**PF3D7_0930400.2 Zinc finger protein, putative, Plasmodium falciparum**

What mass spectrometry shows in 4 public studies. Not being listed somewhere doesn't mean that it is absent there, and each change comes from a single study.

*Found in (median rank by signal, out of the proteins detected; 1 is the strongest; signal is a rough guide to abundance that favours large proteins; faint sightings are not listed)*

• gametocytes: rank 1600 of 4300 (1 study)
• cultured cells: rank 2100 of 3500 (1 study)
• asexual blood stage (Plasmodium falciparum with Homo sapiens): rank 3300 of 5900 (1 study)

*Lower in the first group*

• Plasmodium falciparum gametocytes in cultured human red blood cells | GD1 knockout vs wild type, day 5 | 1.5× (n=5)

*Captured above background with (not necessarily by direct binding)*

• streptavidin pull-downs from Plasmodium falciparum 3D7-iGP stage III gametocytes grown in human erythrocytes | SPM3-BirA*-GFP pull-down vs parental control pull-down | 2.7× (n=3)